== Nucleotidylyl transferase superfamily protein (At3g27610) in Arabidopsis thaliana ==

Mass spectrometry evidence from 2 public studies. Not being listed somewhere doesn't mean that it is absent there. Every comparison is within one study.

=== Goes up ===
* Arabidopsis thaliana Col-0 plants; nitrogen starvation vs control with nitrogen: 7.8-fold (n=4)
* Arabidopsis thaliana plants; nitrogen starvation vs control with nitrogen, in atg5 knockout: 8.3-fold (n=4)

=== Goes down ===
* Arabidopsis thaliana plants; nitrogen starvation vs control with nitrogen, in atg7 knockout: 1.6-fold (n=4)

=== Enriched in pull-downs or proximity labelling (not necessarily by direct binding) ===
* anti-FLAG pull-downs from roots of Arabidopsis thaliana fei1fei2 seedlings; FLAG-tagged wild-type HSP70-1 pull-down vs untagged control: quantified only in HSP70-1 WT bait (n=6)